**At1g69510 (cAMP-regulated phosphoprotein 19-related protein) in Arabidopsis thaliana**

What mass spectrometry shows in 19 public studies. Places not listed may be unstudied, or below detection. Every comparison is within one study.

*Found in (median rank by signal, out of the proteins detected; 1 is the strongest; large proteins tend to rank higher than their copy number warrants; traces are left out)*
* leaf epidermis (Arabidopsis thaliana with Fusarium graminearum); no. 1500 of 3600 (1 study)
* seedling; no. 1800 of 5000 (7 studies, 860 to 2600)
* mature pollen; no. 1600 of 3700 (1 study)
* leaf epidermis; no. 1900 of 3700 (1 study)
* leaf; no. 2000 of 3300 (4 studies, 1400 to 2800)
* whole plant; no. 2800 of 4600 (4 studies, 2000 to 2900)

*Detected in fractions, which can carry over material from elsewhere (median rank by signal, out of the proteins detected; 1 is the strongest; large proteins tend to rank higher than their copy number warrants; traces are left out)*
* seed, monosomes; no. 1500 of 5900 (1 study)

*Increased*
* seeds of Arabidopsis thaliana accession Col-0; imbibed (48 h) vs after-ripened seeds, monosomal fraction: 4.4x (n=3)
* seeds of Arabidopsis thaliana accession Cvi-0; imbibed (48 h) vs after-ripened seeds, monosomal fraction: 3.1x (n=3)
* seedlings of Arabidopsis thaliana Col-0; 150 mM NaCl for 2 days vs untreated, in Col-0: 2.6x (n=3)

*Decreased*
* seeds of Arabidopsis thaliana accession Cvi-0 vs seeds of Arabidopsis thaliana accession Col-0; Cvi-0 vs Col-0, imbibed seeds, monosomal fraction: 2.2x (n=3)
* Arabidopsis thaliana Col-0 plants; carbon starvation vs control with carbon: 1.7x (n=4)
* Arabidopsis thaliana plants; carbon starvation vs control with carbon, in atg5 knockout: 1.6x (n=4)
* Arabidopsis thaliana plants; carbon starvation vs control with carbon, in atg7 knockout: 1.8x (n=4)

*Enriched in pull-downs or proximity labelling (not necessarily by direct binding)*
* transgenic Arabidopsis thaliana seedlings expressing TurboID fusions, grown 16 days on 14N or 15N medium; BIN2-YFP-TurboID vs YFP-YFP-TurboID proximity labeling: 2.6x (n=2)